Title: Cavin3-GFP versus GFP-only pull-downs from human MCF-7 breast cancer cells

MCF-7 breast cancer cells lack caveolins and caveolae, so cavin proteins expressed in them stay in the cytosol, much as cavins do after stress releases them from caveolae. The cells were transfected with GFP-tagged mouse Cavin3 or with GFP alone. Tagged proteins were captured with GFP-binding beads and the co-purifying proteins were compared between the two pull-downs, to find intracellular partners of non-caveolar Cavin3.

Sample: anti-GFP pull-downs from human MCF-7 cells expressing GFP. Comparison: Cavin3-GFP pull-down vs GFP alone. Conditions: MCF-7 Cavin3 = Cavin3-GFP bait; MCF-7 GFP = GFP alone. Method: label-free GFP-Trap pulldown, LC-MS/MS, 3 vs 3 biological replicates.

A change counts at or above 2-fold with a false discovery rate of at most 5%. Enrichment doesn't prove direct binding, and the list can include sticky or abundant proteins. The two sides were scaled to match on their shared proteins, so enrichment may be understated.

Of 934 proteins compared, 1 was enriched.

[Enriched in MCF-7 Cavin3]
- CAVIN3 [Q969G5] — 120×

The Cavin3 bait stands out against the GFP-only control. MCF-7 cells do not express Cavin3 themselves, so its signal comes from the transfected construct, detected through peptides shared with the human protein.